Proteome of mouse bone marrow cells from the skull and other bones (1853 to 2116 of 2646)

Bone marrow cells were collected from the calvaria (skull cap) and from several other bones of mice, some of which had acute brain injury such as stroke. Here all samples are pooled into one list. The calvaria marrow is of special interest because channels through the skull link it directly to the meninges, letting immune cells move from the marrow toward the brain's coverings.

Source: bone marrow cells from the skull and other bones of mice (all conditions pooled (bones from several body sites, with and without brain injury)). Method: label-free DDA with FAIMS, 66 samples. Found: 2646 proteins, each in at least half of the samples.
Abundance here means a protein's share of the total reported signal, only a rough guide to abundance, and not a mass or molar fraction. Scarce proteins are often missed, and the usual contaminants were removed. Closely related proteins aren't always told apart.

1853. Pon2 Serum paraoxonase/arylesterase 2; 25 ppm, seen in 56 of 66
1854. Gsdme Gasdermin-E; 25 ppm, seen in 54 of 66
1855. Rragc Ras-related GTP-binding protein C; 25 ppm, seen in 57 of 66
1856. Dgkz Diacylglycerol kinase zeta; 25 ppm, seen in 54 of 66
1857. Oas3 2'-5'-oligoadenylate synthase 3; 25 ppm, seen in 46 of 66
1858. Bpnt1 3'(2'),5'-bisphosphate nucleotidase 1; 25 ppm, seen in 58 of 66
1859. Map2k2 Dual specificity mitogen-activated protein kinase kinase 2; 25 ppm, seen in 54 of 66
1860. Nup107 Nuclear pore complex protein Nup107; 25 ppm, seen in 56 of 66
1861. Mgl2 Macrophage galactose N-acetyl-galactosamine specific lectin 2; 25 ppm, seen in 42 of 66
1862. Tial1 Nucleolysin TIAR; 25 ppm, seen in 44 of 66
1863. Ppm1f Protein phosphatase 1F; 25 ppm, seen in 51 of 66
1864. Fyb1 FYN-binding protein 1; 25 ppm, seen in 45 of 66
1865. Manba Beta-mannosidase; 25 ppm, seen in 48 of 66
1866. Exosc4 Exosome complex component RRP41; 25 ppm, seen in 54 of 66
1867. Ctps1 CTP synthase 1; 25 ppm, seen in 57 of 66
1868. Rnaseh2c Ribonuclease H2 subunit C; 25 ppm, seen in 48 of 66
1869. Apoa4 Apolipoprotein A-IV; 25 ppm, seen in 47 of 66
1870. Ech1 Delta(3,5)-Delta(2,4)-dienoyl-CoA isomerase, mitochondrial; 25 ppm, seen in 53 of 66
1871. Ldb3 LIM domain-binding protein 3; 24 ppm, seen in 33 of 66
1872. Dbt Lipoamide acyltransferase component of branched-chain alpha-keto acid dehydrogenase complex, mitochondrial; 24 ppm, seen in 52 of 66
1873. Bin1 Myc box-dependent-interacting protein 1; 24 ppm, seen in 49 of 66
1874. Sympk Symplekin; 24 ppm, seen in 40 of 66
1875. Thoc2 THO complex subunit 2; 24 ppm, seen in 55 of 66
1876. M6pr Cation-dependent mannose-6-phosphate receptor; 24 ppm, seen in 41 of 66
1877. Cd180 CD180 antigen; 24 ppm, seen in 50 of 66
1878. Snrpa U1 small nuclear ribonucleoprotein A; 24 ppm, seen in 42 of 66
1879. Sec23ip SEC23-interacting protein; 24 ppm, seen in 50 of 66
1880. Coq8a Atypical kinase COQ8A, mitochondrial; 24 ppm, seen in 38 of 66
1881. Prkaa1 5'-AMP-activated protein kinase catalytic subunit alpha-1; 24 ppm, seen in 56 of 66
1882. Rock1 Rho-associated protein kinase 1; 24 ppm, seen in 42 of 66
1883. Brcc3 Lys-63-specific deubiquitinase BRCC36; 24 ppm, seen in 54 of 66
1884. Nup214 Nuclear pore complex protein Nup214; 24 ppm, seen in 52 of 66
1885. Aspscr1 Tether containing UBX domain for GLUT4; 24 ppm, seen in 52 of 66
1886. F10 Coagulation factor X; 24 ppm, seen in 45 of 66
1887. Rnmt mRNA cap guanine-N(7) methyltransferase; 24 ppm, seen in 45 of 66
1888. Sun1 SUN domain-containing protein 1; 24 ppm, seen in 57 of 66
1889. Fcho2 F-BAR domain only protein 2; 24 ppm, seen in 42 of 66
1890. Apip Methylthioribulose-1-phosphate dehydratase; 24 ppm, seen in 42 of 66
1891. Auh Methylglutaconyl-CoA hydratase, mitochondrial; 24 ppm, seen in 45 of 66
1892. Api5 Apoptosis inhibitor 5; 24 ppm, seen in 43 of 66
1893. Akap12 A-kinase anchor protein 12; 24 ppm, seen in 39 of 66
1894. Plbd2 Putative phospholipase B-like 2; 24 ppm, seen in 59 of 66
1895. Syne2 Nesprin-2; 24 ppm, seen in 48 of 66
1896. Bsdc1 BSD domain-containing protein 1; 24 ppm, seen in 56 of 66
1897. Mtarc2 Mitochondrial amidoxime reducing component 2; 24 ppm, seen in 48 of 66
1898. Brix1 Ribosome biogenesis protein BRX1 homolog; 24 ppm, seen in 56 of 66
1899. Ythdf1 YTH domain-containing family protein 1; 24 ppm, seen in 37 of 66
1900. Lancl1 Glutathione S-transferase LANCL1; 24 ppm, seen in 48 of 66
1901. Clpp ATP-dependent Clp protease proteolytic subunit, mitochondrial; 24 ppm, seen in 41 of 66
1902. Asl Argininosuccinate lyase; 24 ppm, seen in 60 of 66
1903. Gmppa Mannose-1-phosphate guanylyltransferase regulatory subunit alpha; 24 ppm, seen in 53 of 66
1904. Cul4a Cullin-4A; 23 ppm, seen in 53 of 66
1905. Mecr Enoyl-[acyl-carrier-protein] reductase, mitochondrial; 23 ppm, seen in 52 of 66
1906. Fundc2 FUN14 domain-containing protein 2; 23 ppm, seen in 53 of 66
1907. Arhgap30 Rho GTPase-activating protein 30; 23 ppm, seen in 45 of 66
1908. Dpy30 Protein dpy-30 homolog; 23 ppm, seen in 34 of 66
1909. Ppme1 Protein phosphatase methylesterase 1; 23 ppm, seen in 53 of 66
1910. Ncbp1 Nuclear cap-binding protein subunit 1; 23 ppm, seen in 45 of 66
1911. Ubxn1 UBX domain-containing protein 1; 23 ppm, seen in 49 of 66
1912. Poldip2 Polymerase delta-interacting protein 2; 23 ppm, seen in 51 of 66
1913. Drg1 Developmentally-regulated GTP-binding protein 1; 23 ppm, seen in 51 of 66
1914. Erlin2 Erlin-2; 23 ppm, seen in 60 of 66
1915. Nek9 Serine/threonine-protein kinase Nek9; 23 ppm, seen in 48 of 66
1916. Ddx42 ATP-dependent RNA helicase DDX42; 23 ppm, seen in 45 of 66
1917. Purb Transcriptional regulator protein Pur-beta; 23 ppm, seen in 52 of 66
1918. Sec24c SEC24 homolog C, COPII coat complex component; 23 ppm, seen in 49 of 66
1919. Ndrg1 Protein NDRG1; 23 ppm, seen in 53 of 66
1920. Shc1 SHC-transforming protein 1; 23 ppm, seen in 34 of 66
1921. Naa50 N-alpha-acetyltransferase 50; 23 ppm, seen in 45 of 66
1922. Ptges2 Prostaglandin E synthase 2; 23 ppm, seen in 48 of 66
1923. Mrc1 Macrophage mannose receptor 1; 23 ppm, seen in 49 of 66
1924. Prkag1 5'-AMP-activated protein kinase subunit gamma-1; 23 ppm, seen in 51 of 66
1925. Paox Peroxisomal N(1)-acetyl-spermine/spermidine oxidase; 23 ppm, seen in 57 of 66
1926. Alas2 5-aminolevulinate synthase, erythroid-specific, mitochondrial; 23 ppm, seen in 42 of 66
1927. Srsf10 Serine/arginine-rich splicing factor 10; 23 ppm, seen in 45 of 66
1928. Hook3 Protein Hook homolog 3; 23 ppm, seen in 52 of 66
1929. Msh2 DNA mismatch repair protein Msh2; 23 ppm, seen in 43 of 66
1930. Pilra Paired immunoglobulin-like type 2 receptor alpha; 23 ppm, seen in 38 of 66
1931. Plek Pleckstrin; 22 ppm, seen in 37 of 66
1932. Cdk2 Cyclin-dependent kinase 2; 22 ppm, seen in 45 of 66
1933. Mcmbp Mini-chromosome maintenance complex-binding protein; 22 ppm, seen in 45 of 66
1934. Rnf40 E3 ubiquitin-protein ligase BRE1B; 22 ppm, seen in 45 of 66
1935. Rpl36a Large ribosomal subunit protein eL42; 22 ppm, seen in 43 of 66
1936. Mccc2 Methylcrotonoyl-CoA carboxylase beta chain, mitochondrial; 22 ppm, seen in 53 of 66
1937. Arl3 ADP-ribosylation factor-like protein 3; 22 ppm, seen in 55 of 66
1938. Mcpt8 Mast cell protease 8; 22 ppm, seen in 42 of 66
1939. Fhl3 Four and a half LIM domains protein 3; 22 ppm, seen in 43 of 66
1940. Cav1 Caveolin-1; 22 ppm, seen in 33 of 66
1941. Arfip1 Arfaptin-1; 22 ppm, seen in 51 of 66
1942. Pgm2 Phosphopentomutase; 22 ppm, seen in 47 of 66
1943. Brd3 Bromodomain-containing protein 3; 22 ppm, seen in 41 of 66
1944. Atrx Transcriptional regulator ATRX; 22 ppm, seen in 48 of 66
1945. Rpl38 Large ribosomal subunit protein eL38; 22 ppm, seen in 33 of 66
1946. Gp5 Platelet glycoprotein V; 22 ppm, seen in 48 of 66
1947. Serinc3 Serine incorporator 3; 22 ppm, seen in 33 of 66
1948. Ppp1r21 Protein phosphatase 1 regulatory subunit 21; 22 ppm, seen in 49 of 66
1949. Mark2 Serine/threonine-protein kinase MARK2; 22 ppm, seen in 51 of 66
1950. Seh1l Nucleoporin SEH1; 22 ppm, seen in 60 of 66
1951. Rbm10 RNA-binding protein 10; 22 ppm, seen in 45 of 66
1952. Ranbp10 Ran-binding protein 10; 22 ppm, seen in 44 of 66
1953. Golga2 Golgin subfamily A member 2; 22 ppm, seen in 44 of 66
1954. Ppp1r11 E3 ubiquitin-protein ligase PPP1R11; 22 ppm, seen in 48 of 66
1955. Gtf2f2 General transcription factor IIF subunit 2; 22 ppm, seen in 38 of 66
1956. Hm13 Signal peptide peptidase; 22 ppm, seen in 42 of 66
1957. Rab5b Ras-related protein Rab-5B; 22 ppm, seen in 50 of 66
1958. Nolc1 Nucleolar and coiled-body phosphoprotein 1; 22 ppm, seen in 41 of 66
1959. Pfdn2 Prefoldin subunit 2; 22 ppm, seen in 44 of 66
1960. Nid1 Nidogen-1; 22 ppm, seen in 36 of 66
1961. Adgrg3 Adhesion G protein-coupled receptor G3; 22 ppm, seen in 36 of 66
1962. Gabpa GA-binding protein alpha chain; 22 ppm, seen in 46 of 66
1963. Ube2h Ubiquitin-conjugating enzyme E2 H; 22 ppm, seen in 54 of 66
1964. Aldh3a2 Aldehyde dehydrogenase family 3 member A2; 22 ppm, seen in 59 of 66
1965. Cdk11b Cyclin-dependent kinase 11B; 22 ppm, seen in 46 of 66
1966. Fxn Frataxin, mitochondrial; 22 ppm, seen in 39 of 66
1967. Rdh12 Retinol dehydrogenase 12; 22 ppm, seen in 44 of 66
1968. Ripk3 Receptor-interacting serine/threonine-protein kinase 3; 21 ppm, seen in 48 of 66
1969. Pmpcb Mitochondrial-processing peptidase subunit beta; 21 ppm, seen in 61 of 66
1970. Stag1 Cohesin subunit SA-1; 21 ppm, seen in 50 of 66
1971. Elob Elongin-B; 21 ppm, seen in 46 of 66
1972. Atp5me ATP synthase F(0) complex subunit e, mitochondrial; 21 ppm, seen in 48 of 66
1973. Apobec3 DNA dC->dU-editing enzyme APOBEC-3; 21 ppm, seen in 45 of 66
1974. Mast3 Microtubule-associated serine/threonine-protein kinase 3; 21 ppm, seen in 39 of 66
1975. Dag1 Dystroglycan 1; 21 ppm, seen in 35 of 66
1976. Vwa8 von Willebrand factor A domain-containing protein 8; 21 ppm, seen in 48 of 66
1977. Dcaf8 DDB1- and CUL4-associated factor 8; 21 ppm, seen in 48 of 66
1978. Glyr1 Cytokine-like nuclear factor N-PAC; 21 ppm, seen in 50 of 66
1979. Mtmr3 Phosphatidylinositol-3,5-bisphosphate 3-phosphatase MTMR3; 21 ppm, seen in 44 of 66
1980. Rhag Ammonium transporter Rh type A; 21 ppm, seen in 38 of 66
1981. Pdzd8 PDZ domain-containing protein 8; 21 ppm, seen in 49 of 66
1982. Cops3 COP9 signalosome complex subunit 3; 21 ppm, seen in 49 of 66
1983. Psph Phosphoserine phosphatase; 21 ppm, seen in 50 of 66
1984. Mmrn1 Multimerin-1; 21 ppm, seen in 48 of 66
1985. Srp9 Signal recognition particle 9 kDa protein; 21 ppm, seen in 42 of 66
1986. Sec14l2 SEC14-like protein 2; 21 ppm, seen in 49 of 66
1987. Atg7 Ubiquitin-like modifier-activating enzyme ATG7; 21 ppm, seen in 47 of 66
1988. Adissp Adipose-secreted signaling protein; 21 ppm, seen in 48 of 66
1989. Spr Sepiapterin reductase; 21 ppm, seen in 53 of 66
1990. Ssu72 RNA polymerase II subunit A C-terminal domain phosphatase SSU72; 21 ppm, seen in 37 of 66
1991. Arl1 ADP-ribosylation factor-like protein 1; 21 ppm, seen in 60 of 66
1992. Hdgfl2 Hepatoma-derived growth factor-related protein 2; 21 ppm, seen in 41 of 66
1993. Prodh Proline dehydrogenase 1, mitochondrial; 21 ppm, seen in 47 of 66
1994. Bles03 UPF0696 protein C11orf68 homolog; 21 ppm, seen in 51 of 66
1995. Acadsb Short/branched chain specific acyl-CoA dehydrogenase, mitochondrial; 21 ppm, seen in 51 of 66
1996. Slc27a4 Long-chain fatty acid transport protein 4; 21 ppm, seen in 46 of 66
1997. Serpinb6 Serpin B6; 21 ppm, seen in 48 of 66
1998. Rad50 DNA repair protein RAD50; 21 ppm, seen in 42 of 66
1999. Prpf40a Pre-mRNA-processing factor 40 homolog A; 21 ppm, seen in 37 of 66
2000. Cltb Clathrin light chain B; 21 ppm, seen in 44 of 66
2001. Colgalt1 Procollagen galactosyltransferase 1; 21 ppm, seen in 49 of 66
2002. Btk Tyrosine-protein kinase BTK; 21 ppm, seen in 45 of 66
2003. Rgs14 Regulator of G-protein signaling 14; 20 ppm, seen in 51 of 66
2004. Map1s Microtubule-associated protein 1S; 20 ppm, seen in 52 of 66
2005. Srsf11 Serine and arginine-rich splicing factor 11; 20 ppm, seen in 48 of 66
2006. Akr1b10 aldose reductase; 20 ppm, seen in 41 of 66
2007. Shmt1 Serine hydroxymethyltransferase, cytosolic; 20 ppm, seen in 41 of 66
2008. Ppp1r9b Neurabin-2; 20 ppm, seen in 54 of 66
2009. Gmppb Mannose-1-phosphate guanylyltransferase catalytic subunit beta; 20 ppm, seen in 60 of 66
2010. Ubl4a Ubiquitin-like protein 4A; 20 ppm, seen in 47 of 66
2011. Sec61b Protein transport protein Sec61 subunit beta; 20 ppm, seen in 35 of 66
2012. Mtdh Protein LYRIC; 20 ppm, seen in 43 of 66
2013. Tap1 Antigen peptide transporter 1; 20 ppm, seen in 42 of 66
2014. Arap1 Arf-GAP with Rho-GAP domain, ANK repeat and PH domain-containing protein 1; 20 ppm, seen in 44 of 66
2015. Bzw2 eIF5-mimic protein 1; 20 ppm, seen in 47 of 66
2016. Eef2k Eukaryotic elongation factor 2 kinase; 20 ppm, seen in 42 of 66
2017. Ripor2 Rho family-interacting cell polarization regulator 2; 20 ppm, seen in 40 of 66
2018. Rsl1d1 Ribosomal L1 domain-containing protein 1; 20 ppm, seen in 46 of 66
2019. Rnaseh2a Ribonuclease H2 subunit A; 20 ppm, seen in 39 of 66
2020. Taf4 TATA-box binding protein associated factor 4; 20 ppm, seen in 38 of 66
2021. Zcchc8 Zinc finger CCHC domain-containing protein 8; 20 ppm, seen in 41 of 66
2022. Prpf3 U4/U6 small nuclear ribonucleoprotein Prp3; 20 ppm, seen in 44 of 66
2023. Gatad2b Transcriptional repressor p66-beta; 20 ppm, seen in 41 of 66
2024. Lactb Serine beta-lactamase-like protein LACTB, mitochondrial; 20 ppm, seen in 51 of 66
2025. Rfc2 Replication factor C subunit 2; 20 ppm, seen in 41 of 66
2026. Usp47 Ubiquitin carboxyl-terminal hydrolase 47; 20 ppm, seen in 53 of 66
2027. Usp10 Ubiquitin carboxyl-terminal hydrolase 10; 20 ppm, seen in 54 of 66
2028. Prps2 Ribose-phosphate pyrophosphokinase 2; 20 ppm, seen in 49 of 66
2029. Zc3h4 Zinc finger CCCH domain-containing protein 4; 20 ppm, seen in 44 of 66
2030. Isg15 Ubiquitin-like protein ISG15; 20 ppm, seen in 35 of 66
2031. Nudt16l1 Tudor-interacting repair regulator protein; 20 ppm, seen in 56 of 66
2032. Pfkfb4 6-phosphofructo-2-kinase/fructose-2,6-bisphosphatase 4; 20 ppm, seen in 44 of 66
2033. Ncstn Nicastrin; 20 ppm, seen in 50 of 66
2034. Nfs1 Cysteine desulfurase; 20 ppm, seen in 44 of 66
2035. Myo9b Unconventional myosin-IXb; 20 ppm, seen in 45 of 66
2036. Fkbp15 FK506-binding protein 15; 20 ppm, seen in 42 of 66
2037. Wdr48 WD repeat-containing protein 48; 20 ppm, seen in 52 of 66
2038. Ccdc22 Coiled-coil domain-containing protein 22; 20 ppm, seen in 54 of 66
2039. Srpk1 SRSF protein kinase 1; 19 ppm, seen in 45 of 66
2040. Stag2 Cohesin subunit SA-2; 19 ppm, seen in 41 of 66
2041. Iscu Iron-sulfur cluster assembly enzyme ISCU; 19 ppm, seen in 44 of 66
2042. Letm1 Mitochondrial proton/calcium exchanger protein; 19 ppm, seen in 41 of 66
2043. Atp6v1f V-type proton ATPase subunit F; 19 ppm, seen in 46 of 66
2044. Sh3bp1 SH3 domain-binding protein 1; 19 ppm, seen in 39 of 66
2045. Nif3l1 NIF3-like protein 1; 19 ppm, seen in 50 of 66
2046. Rer1 Protein RER1; 19 ppm, seen in 39 of 66
2047. Zzef1 Zinc finger ZZ-type and EF-hand domain-containing protein 1; 19 ppm, seen in 53 of 66
2048. Acap1 Arf-GAP with coiled-coil, ANK repeat and PH domain-containing protein 1; 19 ppm, seen in 44 of 66
2049. Nhlrc2 NHL repeat-containing protein 2; 19 ppm, seen in 54 of 66
2050. Ncor1 Nuclear receptor corepressor 1; 19 ppm, seen in 48 of 66
2051. Gas7 Growth arrest-specific protein 7; 19 ppm, seen in 43 of 66
2052. Cops8 COP9 signalosome complex subunit 8; 19 ppm, seen in 49 of 66
2053. B4galnt1 Beta-1,4 N-acetylgalactosaminyltransferase 1; 19 ppm, seen in 41 of 66
2054. Clpx ATP-dependent clpX-like chaperone, mitochondrial; 19 ppm, seen in 55 of 66
2055. Snx6 Sorting nexin-6; 19 ppm, seen in 54 of 66
2056. Hectd1 E3 ubiquitin-protein ligase HECTD1; 19 ppm, seen in 46 of 66
2057. Ppp3cb Serine/threonine-protein phosphatase 2B catalytic subunit beta isoform; 19 ppm, seen in 47 of 66
2058. Stx7 Syntaxin-7; 19 ppm, seen in 41 of 66
2059. Dpep1 Dipeptidase 1; 19 ppm, seen in 45 of 66
2060. Mesd LRP chaperone MESD; 19 ppm, seen in 38 of 66
2061. Ccl6 C-C motif chemokine 6; 19 ppm, seen in 38 of 66
2062. Dnttip2 Deoxynucleotidyltransferase terminal-interacting protein 2; 19 ppm, seen in 43 of 66
2063. Acy1 Aminoacylase-1; 19 ppm, seen in 48 of 66
2064. Dis3l2 DIS3-like exonuclease 2; 19 ppm, seen in 47 of 66
2065. Ercc6l DNA excision repair protein ERCC-6-like; 19 ppm, seen in 40 of 66
2066. Gtpbp4 GTP-binding protein 4; 19 ppm, seen in 47 of 66
2067. Vta1 Vacuolar protein sorting-associated protein VTA1 homolog; 18 ppm, seen in 40 of 66
2068. Ilf2 Interleukin enhancer-binding factor 2; 18 ppm, seen in 52 of 66
2069. Acot13 Acyl-coenzyme A thioesterase 13; 18 ppm, seen in 41 of 66
2070. Dpp9 Dipeptidyl peptidase 9; 18 ppm, seen in 50 of 66
2071. Numb Protein numb homolog; 18 ppm, seen in 47 of 66
2072. Hgs Hepatocyte growth factor-regulated tyrosine kinase substrate; 18 ppm, seen in 44 of 66
2073. Rab3gap2 Rab3 GTPase-activating protein non-catalytic subunit; 18 ppm, seen in 52 of 66
2074. Igf2r Cation-independent mannose-6-phosphate receptor; 18 ppm, seen in 49 of 66
2075. Ampd3 AMP deaminase 3; 18 ppm, seen in 52 of 66
2076. Pcnp PEST proteolytic signal-containing nuclear protein; 18 ppm, seen in 38 of 66
2077. Nup160 Nuclear pore complex protein Nup160; 18 ppm, seen in 54 of 66
2078. Hectd4 HECT domain E3 ubiquitin protein ligase 4; 18 ppm, seen in 53 of 66
2079. Lama2 Laminin subunit alpha-2; 18 ppm, seen in 37 of 66
2080. Magt1 Dolichyl-diphosphooligosaccharide--protein glycosyltransferase subunit MAGT1; 18 ppm, seen in 46 of 66
2081. Ik Protein Red; 18 ppm, seen in 45 of 66
2082. Slc28a2 Sodium/nucleoside cotransporter 2; 18 ppm, seen in 39 of 66
2083. Prim1 DNA primase small subunit; 18 ppm, seen in 41 of 66
2084. Dis3 Exosome complex exonuclease RRP44; 18 ppm, seen in 45 of 66
2085. Ogfr Opioid growth factor receptor; 18 ppm, seen in 48 of 66
2086. Cdkn1b Cyclin-dependent kinase inhibitor 1B; 18 ppm, seen in 43 of 66
2087. Svil Supervillin; 18 ppm, seen in 42 of 66
2088. Crkl Crk-like protein; 18 ppm, seen in 53 of 66
2089. Polr2b DNA-directed RNA polymerase II subunit RPB2; 18 ppm, seen in 47 of 66
2090. Nisch Nischarin; 18 ppm, seen in 52 of 66
2091. Uba3 NEDD8-activating enzyme E1 catalytic subunit; 18 ppm, seen in 49 of 66
2092. Tns1 Tensin-1; 18 ppm, seen in 53 of 66
2093. Aacs Acetoacetyl-CoA synthetase; 18 ppm, seen in 46 of 66
2094. Endod1 Endonuclease domain-containing 1 protein; 18 ppm, seen in 49 of 66
2095. Nub1 NEDD8 ultimate buster 1; 18 ppm, seen in 47 of 66
2096. Serpina1b Alpha-1-antitrypsin 1-2; 18 ppm, seen in 57 of 66
2097. Glipr2 Golgi-associated plant pathogenesis-related protein 1; 18 ppm, seen in 46 of 66
2098. Lyn Tyrosine-protein kinase Lyn; 18 ppm, seen in 46 of 66
2099. Ktn1 Kinectin; 18 ppm, seen in 56 of 66
2100. Pspc1 Paraspeckle component 1; 18 ppm, seen in 40 of 66
2101. Wac WW domain-containing adapter protein with coiled-coil; 18 ppm, seen in 46 of 66
2102. Xab2 Pre-mRNA-splicing factor SYF1; 18 ppm, seen in 47 of 66
2103. Prim2 DNA primase large subunit; 18 ppm, seen in 46 of 66
2104. Yy1 Transcriptional repressor protein YY1; 18 ppm, seen in 47 of 66
2105. Rhot2 Mitochondrial Rho GTPase 2; 18 ppm, seen in 50 of 66
2106. Srgap2 SLIT-ROBO Rho GTPase-activating protein 2; 18 ppm, seen in 59 of 66
2107. Rps6ka2 Ribosomal protein S6 kinase alpha-2; 18 ppm, seen in 50 of 66
2108. Col4a2 Collagen alpha-2(IV) chain; 18 ppm, seen in 46 of 66
2109. Pnpt1 Polyribonucleotide nucleotidyltransferase 1, mitochondrial; 18 ppm, seen in 52 of 66
2110. Plaat3 Phospholipase A and acyltransferase 3; 18 ppm, seen in 43 of 66
2111. Chst12 Carbohydrate sulfotransferase 12; 18 ppm, seen in 41 of 66
2112. Trrap Transformation/transcription domain-associated protein; 17 ppm, seen in 48 of 66
2113. Mia2 Melanoma inhibitory activity protein 2; 17 ppm, seen in 50 of 66
2114. Mad2l1 Mitotic spindle assembly checkpoint protein MAD2A; 17 ppm, seen in 36 of 66
2115. Gmfb Glia maturation factor beta; 17 ppm, seen in 35 of 66
2116. Fgr Tyrosine-protein kinase Fgr; 17 ppm, seen in 44 of 66